== DShc protein (Shc) in Drosophila melanogaster ==

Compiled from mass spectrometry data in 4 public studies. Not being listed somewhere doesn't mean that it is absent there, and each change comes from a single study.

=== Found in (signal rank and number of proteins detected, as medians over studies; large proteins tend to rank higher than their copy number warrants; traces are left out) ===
- S2R+ cells — #1200 of 4200 (1 study)
- testis — #2800 of 5700 (1 study)
- prepupa — #3900 of 6900 (1 study)

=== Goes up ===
- indirect flight muscles of adult Drosophila melanogaster; salm knockdown vs wild type: 2.4× (n=2)